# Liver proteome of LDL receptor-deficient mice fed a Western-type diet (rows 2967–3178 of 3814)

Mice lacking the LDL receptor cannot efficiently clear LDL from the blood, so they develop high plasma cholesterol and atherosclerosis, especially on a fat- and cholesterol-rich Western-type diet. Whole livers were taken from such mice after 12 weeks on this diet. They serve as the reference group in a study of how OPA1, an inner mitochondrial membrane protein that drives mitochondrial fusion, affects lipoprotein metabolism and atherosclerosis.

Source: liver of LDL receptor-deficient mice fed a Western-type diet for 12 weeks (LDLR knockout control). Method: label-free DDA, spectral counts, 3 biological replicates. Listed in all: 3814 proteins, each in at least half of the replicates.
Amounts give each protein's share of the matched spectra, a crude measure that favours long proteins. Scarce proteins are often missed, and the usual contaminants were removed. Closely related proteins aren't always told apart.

- General transcription factor II-I (Gtf2i) [Q9ESZ8] | 57 ppm
- Asialoglycoprotein receptor 2 (Asgr2) [P24721] | 57 ppm
- A-kinase anchor protein 8 (Akap8) [Q9DBR0] | 57 ppm
- BAR/IMD domain-containing adapter protein 2 (Baiap2) [Q8BKX1] | 57 ppm
- Probable ATP-dependent RNA helicase DDX46 (Ddx46) [Q569Z5] | 57 ppm
- Spliceosome associated factor 3, U4/U6 recycling protein (Sart3) [Q9JLI8] | 57 ppm
- V-type proton ATPase subunit G 2 (Atp6v1g2) [Q9WTT4] | 57 ppm, seen in 2 of 3
- Peptidyl-prolyl cis-trans isomerase FKBP11 (Fkbp11) [Q9D1M7] | 57 ppm, seen in 2 of 3
- Alanine--tRNA ligase, mitochondrial (Aars2) [Q14CH7] | 56 ppm, seen in 2 of 3
- Glycerol kinase 2 (Gk2) [Q9WU65] | 56 ppm, seen in 2 of 3
- Anion exchange protein 2 (Slc4a2) [P13808] | 56 ppm, seen in 2 of 3
- Tetranectin (Clec3b) [P43025] | 56 ppm, seen in 2 of 3
- Procollagen galactosyltransferase 1 (Colgalt1) [Q8K297] | 56 ppm, seen in 2 of 3
- Twinfilin-2 (Twf2) [Q9Z0P5] | 48 ppm, seen in 2 of 3
- Neuroendocrine convertase 1 (Pcsk1) [P63239] | 48 ppm, seen in 2 of 3
- ATP-binding cassette sub-family D member 1 (Abcd1) [P48410] | 48 ppm, seen in 2 of 3
- Ataxin-2 (Atxn2) [O70305] | 48 ppm, seen in 2 of 3
- Phosphatidylinositol 5-phosphate 4-kinase type-2 alpha (Pip4k2a) [O70172] | 48 ppm, seen in 2 of 3
- Alpha-1-acid glycoprotein 2 (Orm2) [P07361] | 48 ppm, seen in 2 of 3
- MICOS complex subunit Mic25 (Chchd6) [Q91VN4] | 48 ppm, seen in 2 of 3
- TOM1-like protein 2 (Tom1l2) [Q5SRX1] | 48 ppm, seen in 2 of 3
- CTP synthase 1 (Ctps1) [P70698] | 48 ppm, seen in 2 of 3
- Inactive 2'-5' oligoadenylate synthetase 1C (Oas1c) [Q924S2] | 48 ppm, seen in 2 of 3
- Nuclear cap-binding protein subunit 1 (Ncbp1) [Q3UYV9] | 48 ppm, seen in 2 of 3
- Transcription elongation factor SPT6 (Supt6h) [Q62383] | 48 ppm, seen in 2 of 3
- Serine/threonine-protein phosphatase 2A 55 kDa regulatory subunit B alpha isoform (Ppp2r2a) [Q6P1F6] | 48 ppm, seen in 2 of 3
- Adenylate cyclase type 5 (Adcy5) [P84309] | 48 ppm, seen in 2 of 3
- Chondroitin sulfate proteoglycan 5 (Cspg5) [Q71M36] | 48 ppm, seen in 2 of 3
- Ig heavy chain V region 186-1 (Ighv1-62-3/Ighv1-72) [P01753] | 48 ppm, seen in 2 of 3
- Paternally-expressed gene 3 protein (Peg3) [Q3URU2] | 48 ppm
- Serine/threonine-protein kinase OSR1 (Oxsr1) [Q6P9R2] | 48 ppm
- Septin-5 (Septin5) [Q9Z2Q6] | 48 ppm
- LRP chaperone MESD (Mesd) [Q9ERE7] | 48 ppm
- Sodium-dependent neutral amino acid transporter SLC6A17 (Slc6a17) [Q8BJI1] | 48 ppm
- Protein numb homolog (Numb) [Q9QZS3] | 48 ppm
- Basal cell adhesion molecule (Bcam) [Q9R069] | 48 ppm
- AP-1 complex subunit sigma-1A (Ap1s1) [P61967] | 48 ppm
- SUMO-activating enzyme subunit 2 (Uba2) [Q9Z1F9] | 48 ppm
- Reactive oxygen species modulator 1 (Romo1) [P60603] | 48 ppm
- Thymosin beta-4 (Tmsb4x) [P20065] | 48 ppm
- ATP-binding cassette sub-family D member 2 (Abcd2) [Q61285] | 48 ppm
- Regulation of nuclear pre-mRNA domain-containing protein 1B (Rprd1b) [Q9CSU0] | 48 ppm
- Proteasome subunit beta type-9 (Psmb9) [O35522] | 48 ppm
- Guanine nucleotide-binding protein G(I)/G(S)/G(O) subunit gamma-4 (Gng4) [P50153] | 48 ppm
- Cytochrome P450 2S1 (Cyp2s1) [Q9DBX6] | 48 ppm
- RAC-beta serine/threonine-protein kinase (Akt2) [Q60823] | 48 ppm, seen in 2 of 3
- SPARC (Sparc) [P07214] | 48 ppm, seen in 2 of 3
- Adenine phosphoribosyltransferase (Aprt) [P08030] | 48 ppm, seen in 2 of 3
- Cytochrome P450 2C55 (Cyp2c55) [Q9D816] | 48 ppm, seen in 2 of 3
- Catenin delta-2 (Ctnnd2) [O35927] | 47 ppm, seen in 2 of 3
- [Pyruvate dehydrogenase (acetyl-transferring)] kinase isozyme 3, mitochondrial (Pdk3) [Q922H2] | 47 ppm, seen in 2 of 3
- Kinetochore protein Spc25 (Spc25) [Q3UA16] | 47 ppm, seen in 2 of 3
- E3 ubiquitin-protein ligase synoviolin (Syvn1) [Q9DBY1] | 47 ppm, seen in 2 of 3
- Dihydroorotate dehydrogenase (quinone), mitochondrial (Dhodh) [O35435] | 47 ppm, seen in 2 of 3
- Tensin-3 (Tns3) [Q5SSZ5] | 47 ppm, seen in 2 of 3
- Nuclear factor 1 X-type (Nfix) [P70257] | 47 ppm, seen in 2 of 3
- DNA-binding protein SATB1 (Satb1) [Q60611] | 47 ppm, seen in 2 of 3
- Scavenger receptor class B member 1 (Scarb1) [Q61009] | 47 ppm
- Heterogeneous nuclear ribonucleoprotein D-like (Hnrnpdl) [Q9Z130] | 47 ppm
- F-box/WD repeat-containing protein 15 (Fbxw15) [L7N1X6] | 47 ppm
- Dimethylaniline monooxygenase [N-oxide-forming] 4 (Fmo4) [Q8VHG0] | 47 ppm
- Dynein light chain 1, cytoplasmic (Dynll1) [P63168] | 47 ppm
- Septin-6 (Septin6) [Q9R1T4] | 47 ppm
- Ganglioside-induced differentiation-associated protein 1 (Gdap1) [O88741] | 47 ppm
- 5'-AMP-activated protein kinase catalytic subunit alpha-1 (Prkaa1/Prkaa2) [Q5EG47] | 47 ppm
- Large ribosomal subunit protein uL23m (Mrpl23) [O35972] | 47 ppm
- Myosin light chain 6B (Myl6b) [Q8CI43] | 47 ppm
- Vacuolar protein sorting-associated protein 4B (Vps4b) [P46467] | 47 ppm
- Protein DOP1B (Dop1b) [Q3UHQ6] | 47 ppm
- Ubiquitin carboxyl-terminal hydrolase 28 (Usp28) [Q5I043] | 47 ppm
- Serine/threonine-protein phosphatase 6 regulatory subunit 3 (Ppp6r3) [Q922D4] | 47 ppm
- FH1/FH2 domain-containing protein 1 (Fhod1) [Q6P9Q4] | 47 ppm
- SPRY domain-containing protein 4 (Spryd4) [Q91WK1] | 47 ppm
- ATP synthase mitochondrial F1 complex assembly factor 2 (Atpaf2) [Q91YY4] | 47 ppm
- Myotubularin-related protein 5 (Sbf1) [Q6ZPE2] | 47 ppm
- Endophilin-B2 (Sh3glb2) [Q8R3V5] | 47 ppm
- Protein phosphatase 1G (Ppm1g) [Q61074] | 47 ppm
- Heparan-alpha-glucosaminide N-acetyltransferase (Hgsnat) [Q3UDW8] | 47 ppm
- Myeloperoxidase (Mpo) [P11247] | 47 ppm
- Ubiquitin-like modifier-activating enzyme ATG7 (Atg7) [Q9D906] | 47 ppm
- Tubulin beta-4A chain (Tubb4a) [Q9D6F9] | 47 ppm
- Sulfotransferase 2A2 (Sult2a2/Sult2a1) [P50236] | 47 ppm
- Ras-related protein Rab-33B (Rab33b) [O35963] | 47 ppm
- Cilia- and flagella-associated protein 65 (Cfap65) [Q3V0B4] | 47 ppm
- A-type potassium channel modulatory protein DPP6 (Dpp6) [Q9Z218] | 47 ppm
- E3 ubiquitin-protein ligase KCMF1 (Kcmf1) [Q80UY2] | 47 ppm
- Serine/arginine-rich splicing factor 10 (Srsf10) [Q9R0U0] | 47 ppm
- Interferon-induced transmembrane protein 3 (Ifitm3) [Q9CQW9] | 47 ppm
- SNW domain-containing protein 1 (Snw1) [Q9CSN1] | 47 ppm
- ATP synthase F(0) complex subunit j, mitochondrial (Atp5mj) [P56379] | 47 ppm
- Nuclear cap-binding protein subunit 3 (Ncbp3) [Q8BZR9] | 47 ppm
- PDZ and LIM domain protein 7 (Pdlim7) [Q3TJD7] | 47 ppm
- Cyclic GMP-AMP phosphodiesterase SMPDL3A (Smpdl3a) [P70158] | 47 ppm
- Ras-related GTP-binding protein C (Rragc) [Q99K70] | 47 ppm
- Prostate and testis expressed protein 4 (Pate4) [Q09098] | 47 ppm
- Derlin-2 (Derl2) [Q8BNI4] | 47 ppm
- Coiled-coil domain-containing protein 93 (Ccdc93) [Q7TQK5] | 47 ppm
- Myeloid-derived growth factor (Mydgf) [Q9CPT4] | 47 ppm
- Peripheral plasma membrane protein CASK (Cask) [O70589] | 47 ppm
- Apolipoprotein A-V (Apoa5) [Q8C7G5] | 47 ppm
- Glycerophosphocholine phosphodiesterase GPCPD1 (Gpcpd1) [Q8C0L9] | 47 ppm
- N-acetylgalactosamine kinase (Galk2) [Q68FH4] | 47 ppm
- THO complex subunit 2 (Thoc2) [B1AZI6] | 47 ppm
- STE20/SPS1-related proline-alanine-rich protein kinase (Stk39) [Q9Z1W9] | 47 ppm
- Band 4.1-like protein 5 (Epb41l5) [Q8BGS1] | 47 ppm
- 3-oxo-5-alpha-steroid 4-dehydrogenase 1 (Srd5a1) [Q68FF9] | 47 ppm
- Small ribosomal subunit protein mS39 (Ptcd3) [Q14C51] | 47 ppm
- Zinc finger RNA-binding protein (Zfr) [O88532] | 47 ppm
- Mitochondrial import inner membrane translocase subunit Tim29 (Timm29) [Q8BGX2] | 47 ppm
- Anoctamin-10 (Ano10) [Q8BH79] | 47 ppm
- Cathepsin J (Ctsj) [Q9R014] | 47 ppm
- Protein MAL2 (Mal2) [Q8BI08] | 47 ppm
- CXXC motif containing zinc binding protein (Czib) [Q8BHG2] | 47 ppm
- ATP-binding cassette sub-family B member 6 (Abcb6) [Q9DC29] | 47 ppm
- Dolichyl-diphosphooligosaccharide--protein glycosyltransferase subunit MAGT1 (Magt1) [Q9CQY5] | 47 ppm
- Laminin subunit gamma-2 (Lamc2) [Q61092] | 47 ppm
- Structural maintenance of chromosomes protein 4 (Smc4) [Q8CG47] | 47 ppm
- Zinc finger protein 512 (Znf512) [Q69Z99] | 47 ppm
- Voltage-dependent calcium channel subunit alpha-2/delta-2 (Cacna2d2) [Q6PHS9] | 47 ppm
- Mitogen-activated protein kinase 3 (Mapk3) [Q63844] | 47 ppm
- mRNA export factor (Rae1) [Q8C570] | 47 ppm
- L-threonine 3-dehydrogenase, mitochondrial (Tdh) [Q8K3F7] | 47 ppm
- N-alpha-acetyltransferase 15, NatA auxiliary subunit (Naa15) [Q80UM3] | 47 ppm
- Endoplasmic reticulum junction formation protein lunapark (Lnpk) [Q7TQ95] | 47 ppm
- Synaptopodin 2-like protein (Synpo2l) [Q8BWB1] | 47 ppm
- RNA-binding protein with multiple splicing 2 (Rbpms2) [Q8VC52] | 47 ppm
- Small nuclear ribonucleoprotein E (Snrpe) [P62305] | 47 ppm
- NFU1 iron-sulfur cluster scaffold homolog, mitochondrial (Nfu1) [Q9QZ23] | 47 ppm
- U4/U6 small nuclear ribonucleoprotein Prp3 (Prpf3) [Q922U1] | 47 ppm
- Trafficking protein particle complex subunit 3 (Trappc3) [O55013] | 47 ppm
- Beta-soluble NSF attachment protein (Napb) [P28663] | 47 ppm
- Kinesin-like protein KIF23 (Kif23) [E9Q5G3] | 47 ppm
- Protein O-GlcNAcase (Oga) [Q9EQQ9] | 47 ppm
- Oligoribonuclease, mitochondrial (Rexo2) [Q9D8S4] | 47 ppm
- Ubiquitin conjugation factor E4 A (Ube4a) [E9Q735] | 47 ppm
- Disks large-associated protein 1 (Dlgap1) [Q9D415] | 47 ppm
- Amyloid beta precursor like protein 2 (Aplp2) [Q06335] | 47 ppm
- Zinc transporter 7 (Slc30a7) [Q9JKN1] | 47 ppm
- DDB1- and CUL4-associated factor 11 (Dcaf11) [Q91VU6] | 47 ppm
- Serine/arginine-rich splicing factor 5 (Srsf5) [O35326] | 47 ppm
- Protein arginine N-methyltransferase 1 (Prmt1) [Q9JIF0] | 47 ppm
- Nectin-2 (Nectin2) [P32507] | 47 ppm
- Glia maturation factor beta (Gmfb) [Q9CQI3] | 47 ppm
- Thioredoxin domain-containing protein 12 (Txndc12) [Q9CQU0] | 47 ppm
- Importin subunit alpha-7 (Kpna6) [O35345] | 47 ppm, seen in 2 of 3
- 3-phosphoinositide-dependent protein kinase 1 (Pdpk1) [Q9Z2A0] | 47 ppm, seen in 2 of 3
- Kinesin-like protein KIF1A (Kif1a) [P33173] | 47 ppm, seen in 2 of 3
- ADP-ribose pyrophosphatase, mitochondrial (Nudt9) [Q8BVU5] | 47 ppm, seen in 2 of 3
- Programmed cell death protein 4 (Pdcd4) [Q61823] | 47 ppm, seen in 2 of 3
- Phosphoinositide 3-kinase adapter protein 1 (Pik3ap1) [Q9EQ32] | 47 ppm, seen in 2 of 3
- Rho-associated protein kinase 2 (Rock2) [P70336] | 47 ppm, seen in 2 of 3
- Drebrin (Dbn1) [Q9QXS6] | 47 ppm, seen in 2 of 3
- Tyrosine-protein phosphatase non-receptor type 1 (Ptpn1) [P35821] | 47 ppm, seen in 2 of 3
- Large ribosomal subunit protein mL52 (Mrpl52) [Q9D0Y8] | 47 ppm, seen in 2 of 3
- Fragile X messenger ribonucleoprotein 1 (Fmr1/Fxr2) [P35922] | 47 ppm, seen in 2 of 3
- Small ribosomal subunit protein mS35 (Mrps35) [Q8BJZ4] | 47 ppm
- S-methyl-5'-thioadenosine phosphorylase (Mtap) [Q9CQ65] | 47 ppm
- Interferon-inducible GTPase 5 (Irgc) [Q8C262] | 47 ppm
- Interferon-induced 35 kDa protein homolog (Ifi35) [Q9D8C4] | 47 ppm
- Histone deacetylase 2 (Hdac2) [P70288] | 47 ppm
- Guanylate cyclase soluble subunit alpha-1 (Gucy1a1) [Q9ERL9] | 47 ppm
- StAR-related lipid transfer protein 5 (Stard5) [Q9EPQ7] | 47 ppm
- NudC domain-containing protein 2 (Nudcd2) [Q9CQ48] | 47 ppm
- Apoptosis regulator BAX (Bax) [Q07813] | 47 ppm
- Cell surface glycoprotein MUC18 (Mcam) [Q8R2Y2] | 47 ppm
- Iodotyrosine deiodinase 1 (Iyd) [Q9DCX8] | 47 ppm
- Calmodulin regulator protein PCP4 (Pcp4) [P63054] | 47 ppm
- Transmembrane protein 186 (Tmem186) [Q9CR76] | 47 ppm
- Insulin-like growth factor-binding protein 7 (Igfbp7) [Q61581] | 47 ppm
- Dedicator of cytokinesis protein 1 (Dock1) [Q8BUR4] | 47 ppm
- Calcium uptake protein 3, mitochondrial (Micu3) [Q9CTY5] | 47 ppm
- Ribose-phosphate pyrophosphokinase 2 (Prps2) [Q9CS42] | 47 ppm
- Cytoplasmic FMR1-interacting protein 2 (Cyfip2) [Q5SQX6] | 47 ppm
- Gamma-glutamylcyclotransferase (Ggct) [Q9D7X8] | 47 ppm
- Insulin-like growth factor 2 mRNA-binding protein 3 (Igf2bp3) [Q9CPN8] | 47 ppm
- Protein HEG homolog 1 (Heg1) [E9Q7X6] | 47 ppm
- Bis(5'-nucleosyl)-tetraphosphatase [asymmetrical] (Nudt2) [P56380] | 47 ppm
- Collagen alpha-1(III) chain (Col3a1) [P08121] | 47 ppm
- Bifunctional polynucleotide phosphatase/kinase (Pnkp) [Q9JLV6] | 47 ppm
- Beta-1,4-galactosyltransferase 1 (B4galt1/B4galt5) [P15535] | 47 ppm
- Nuclear inhibitor of protein phosphatase 1 (Ppp1r8) [Q8R3G1] | 47 ppm
- Coiled-coil domain-containing protein 127 (Ccdc127) [Q3TC33] | 47 ppm
- Potassium voltage-gated channel subfamily A member 4 (Kcna4) [Q61423] | 47 ppm
- RNA-binding protein 8A (Rbm8a) [Q9CWZ3] | 47 ppm
- CDP-diacylglycerol--inositol 3-phosphatidyltransferase (Cdipt) [Q8VDP6] | 47 ppm
- Transmembrane protein 11, mitochondrial (Tmem11) [Q8BK08] | 47 ppm
- Protein S100-A13 (S100a13) [P97352] | 47 ppm
- Presenilin-associated rhomboid-like protein, mitochondrial (Parl) [Q5XJY4] | 47 ppm
- IST1 homolog (Ist1) [Q9CX00] | 47 ppm
- Selenide, water dikinase 1 (Sephs1) [Q8BH69] | 47 ppm
- Cullin-4A (Cul4a) [Q3TCH7] | 47 ppm
- Trans-L-3-hydroxyproline dehydratase (L3hypdh) [Q9CXA2] | 47 ppm
- Sodium-dependent multivitamin transporter (Slc5a6) [Q5U4D8] | 47 ppm
- Perforin-1 (Prf1) [P10820] | 47 ppm
- Ras-related protein Rab-3B (Rab3b) [Q9CZT8] | 47 ppm
- Protein FAM98B (Fam98b) [Q80VD1] | 47 ppm
- Methylosome subunit pICln (Clns1a) [Q61189] | 47 ppm
- cAMP-dependent protein kinase catalytic subunit alpha (Prkaca) [P05132] | 47 ppm
- Mitochondrial nucleoid-associated protein 1 (Mtnap1) [Q6PIX9] | 47 ppm
- Acylphosphatase-1 (Acyp1) [P56376] | 47 ppm
- MAGUK p55 subfamily member 2 (Mpp2) [Q9WV34] | 47 ppm
- Prostaglandin F2 receptor negative regulator (Ptgfrn) [Q9WV91] | 47 ppm
- Iron-sulfur cluster co-chaperone protein HscB (Hscb) [Q8K3A0] | 47 ppm
- Kinesin-like protein KIF3A (Kif3a) [P28741] | 47 ppm
- Complement component receptor 1-like protein (Cr1l) [Q64735] | 47 ppm
- Olfactory marker protein (Omp) [Q64288] | 47 ppm
- FAD synthase (Flad1) [Q8R123] | 47 ppm
- Very-long-chain (3R)-3-hydroxyacyl-CoA dehydratase 3 (Hacd3) [Q8K2C9] | 47 ppm
- Neurofilament heavy polypeptide (Nefh) [P19246] | 47 ppm
- Bis(5'-adenosyl)-triphosphatase enpp4 (Enpp4) [Q8BTJ4] | 47 ppm
- Profilin-2 (Pfn2) [Q9JJV2] | 47 ppm
- Platelet glycoprotein 4 (Cd36) [Q08857] | 47 ppm